# Tubulin gamma chain (tubg1) in Danio rerio [Q7ZVM5]

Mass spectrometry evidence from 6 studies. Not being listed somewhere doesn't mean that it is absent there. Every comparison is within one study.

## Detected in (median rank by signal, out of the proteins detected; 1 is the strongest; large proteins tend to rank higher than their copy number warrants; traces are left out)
- liver  #2400 of 5200 (1 study)
- PAC2 cells  #2900 of 6400 (1 study)
- embryo  #2600 of 3800 (1 study)
- sperm  #3000 of 4700 (1 study)
- atrium  #3300 of 5300 (1 study)
- larval trunk  #3700 of 5700 (1 study)